**PRPS2 (ribose-phosphate diphosphokinase), Felis catus**

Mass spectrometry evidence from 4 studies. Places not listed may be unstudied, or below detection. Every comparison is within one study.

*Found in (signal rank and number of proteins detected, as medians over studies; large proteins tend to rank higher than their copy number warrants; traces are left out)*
• renal medulla — no. 660 of 2400 (1 study)
• oocytes — no. 780 of 3200 (1 study)
• renal cortex — no. 770 of 2600 (1 study)
• skeletal muscle — no. 960 of 2100 (1 study)
• brain — no. 850 of 1300 (1 study)